**Thiamine pyrophosphokinase (Tpk1), Rattus norvegicus [B5DEJ6]**

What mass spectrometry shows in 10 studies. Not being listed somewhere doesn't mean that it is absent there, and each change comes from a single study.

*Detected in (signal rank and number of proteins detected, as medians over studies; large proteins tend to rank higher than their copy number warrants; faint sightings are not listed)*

urine [no. 1300 of 1900 (1 study)]
kidney [no. 2700 of 7300 (3 studies, 2300 to 2800)]
liver [no. 2200 of 4300 (4 studies, 2000 to 2800)]
spinal cord [no. 3800 of 7100 (1 study)]
INS-1E cells [no. 6800 of 10000 (1 study)]

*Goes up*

angiotumoroids of primary rat breast tumor cells co-cultured with adipose-derived microvascular fragments in low-attachment culture vs spheroids of rat adipose-derived microvascular fragments grown in low-attachment culture; angiotumoroid (tumor cells plus microvascular fragments) vs microvascular fragment spheroid: 2.3x (n=4)

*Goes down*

colonic epithelial cells isolated from male Wistar Munich rats; bile acid diet (1% w/w, 10 days) vs control diet: 1.3x (n=5)

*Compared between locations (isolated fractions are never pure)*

Rattus norvegicus INS-1E cells; cytoplasm vs total lysate: 2.2x higher (n=3)
Rattus norvegicus; lung vs kidney: 2.3x lower (n=4)